## P0528E04.36-1 Chaperonin 21, Oryza sativa [A3B9A1]

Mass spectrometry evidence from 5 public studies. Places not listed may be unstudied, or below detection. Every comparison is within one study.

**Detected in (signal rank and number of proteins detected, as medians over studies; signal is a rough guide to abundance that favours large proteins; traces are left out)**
  seedling; #190 of 4200 (1 study)
  seed; #260 of 6000 (1 study)
  leaf; #310 of 7700 (4 studies, 97 to 380)

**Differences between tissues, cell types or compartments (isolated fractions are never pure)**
  Oryza sativa | seed vs leaf | 2x higher (n=3)